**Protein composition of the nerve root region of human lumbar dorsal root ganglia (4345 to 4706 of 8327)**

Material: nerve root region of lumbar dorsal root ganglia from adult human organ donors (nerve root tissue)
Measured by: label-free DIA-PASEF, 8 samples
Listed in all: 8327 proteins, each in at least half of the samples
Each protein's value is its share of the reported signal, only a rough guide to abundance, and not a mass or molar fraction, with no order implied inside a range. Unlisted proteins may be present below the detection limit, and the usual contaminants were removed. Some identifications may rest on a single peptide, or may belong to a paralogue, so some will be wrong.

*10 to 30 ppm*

AAGAB
ABCB6
ABLIM3
ACBD5
ACSL6
ADGRG6
ADPRH
AGAP1
ALG3
ANXA9
AP1S1
AP4M1
APBB1
ARFGEF3
ARHGEF25
ARID1B
ARIH1
ARIH2
ARL15
ARL5A
ARL6IP4
ARMC8
ARMH3
ASAP2
ASCC3
ASH2L
ATG5
ATP4A
ATP8A1
ATP9A
ATXN2
BAG1
BAIAP2
BECN1
BICD1
BNIP1
BRD4
BTN2A1
C11orf98
C1orf167
C7orf50
CACNA2D2
CAMLG
CAPN7
CARD19
CCDC50
CD38
CDC16
CDH6
CDK2
CDKN1B
CERT1
CFAP410
CHURC1
CIAO2B
CLCN7
CLN8
CMIP
CNNM3
COG5
COG7
COMMD7
COMMD9
COPG2
COPS7B
COQ8A
COX20
COX7A2L
CPSF1
CPXM1
CRELD2
CRIPT
CTCF
CTNNBL1
CWC15
CXCL12
CYTH4
DAAM2
DCAF13
DCTPP1
DDR2
DDX50
DENND4C
DHRS1
DIDO1
DIS3L2
DMXL1
DNAAF10
DNAJC5
DOCK2
DPF2
DPM3
DPP8
DPP9
DPY19L1
DSE
DTX3L
EBF4
EFR3A
EIF2B2
EIF4G3
EMP3
EPX
EXOC6
EXOSC5
FA2H
FAIM2
FAM91A1
FBXO3
FBXO7
FDFT1
FGD4
FHIP2A
FSTL1
GAN
GAS2
GDAP1L1
GET4
GGT7
GLRX5
GNB5
GON7
GORASP1
GOSR2
GPKOW
GSPT2
GTF2F1
HCCS
HCN1
HEATR1
HECTD3
HFE
HGSNAT
HIKESHI
HK3
HLCS
HPF1
HPS3
HSPA13
HTRA2
IDE
IFI35
IGHV1-46
IKBKG
IMPACT
INPP1
INPP5D
INPP5F
INTS13
JMY
KCTD21
KDM1B
KDM5C
KIAA1143
KMT2D
KRR1
LDB3
LILRA3
LIPA
LPCAT1
LRRC25
LSM7
LTBP1
LYN
LYVE1
M6PR
MAN1A1
MAN2A2
MAP2K3
MAP2K6
MAP3K20
MEAF6
MEPCE
METTL5
MIA3
MICU1
MKRN2
MLYCD
MOCS3
MON2
MRPL1
MRPL27
MRPS36
MSH2
MSL1
MSRB3
MT-ND1
MTFR1L
MTMR10
MTSS2
MYCBP2
MYH1
MYH2
MYO9B
NAB1
NAGLU
NBN
NDE1
NDUFA7
NDUFAB1
NELFB
NELFE
NFIX
NFKB2
NOL11
NOP2
NOS1
NRF1
NTHL1
NUBPL
NUDT9
NUP188
NUP50
NUP62
OGDHL
OLFM4
ORC2
OSBPL11
OTULIN
PACS2
PAF1
PALD1
PALS1
PARD3
PBRM1
PDCL
PHIP
PHKB
PHRF1
PIGS
PIK3CA
PIK3R4
PITPNM1
PKD2
PLA2G4A
PLCG2
PLEK
PLEKHA6
PLEKHF2
PLVAP
PMM1
POFUT2
PPP1R11
PPP1R9A
PREX1
PRICKLE1
PRKCI
PRMT2
PTCD3
PTPMT1
PTPN12
PVR
RAP1GAP
RBCK1
RBM42
RELN
RGS10
RING1
RNASEH2C
RNF14
RNF141
RNF20
RPS6KB1
RRAGD
RRP1B
RSF1
SACS
SCAF4
SCAMP5
SCARA5
SCFD2
SCUBE1
SDC4
SDHAF2
SECISBP2L
SETD3
SGSH
SH3BP5
SIGLEC1
SIK3
SLAIN2
SLC12A9
SLC16A2
SLC25A42
SLC27A3
SLC43A2
SLC4A11
SLC7A2
SMARCA4
SMARCD2
SMN1
SMPD1
SMPD4
SMURF1
SMYD5
SOX10
SPATS2L
SPECC1L
SPRYD7
SRR
STAG2
STARD10
STARD3NL
STX17
SUGP2
SUPT4H1
SYNGR3
SZRD1
TANC1
TBC1D10A
TBC1D22A
TBC1D23
TBC1D2B
TBC1D4
TBK1
TERF2IP
TGFB1
THOC3
THOC6
TIMM29
TLE2
TLR2
TMEM128
TMEM179B
TMEM263
TMEM63A
TMTC3
TNFSF12
TNNC1
TOMM40L
TP53RK
TRAPPC13
TRIM22
TRIM56
TSC1
TTC9
TUBAL3
UBAP2L
UQCC2
UQCRH
VCAM1
VPS50
WASH6P
WASHC2C
WASHC3
WDR26
WDR37
WDR45
XPNPEP2
XRCC1
XRN1
YARS2
YIPF4
ZC3H15
ZC3H18
ZCCHC8
ZDHHC17
ZFYVE19
ZNF326
ZNF609
ZNF638
ZRANB2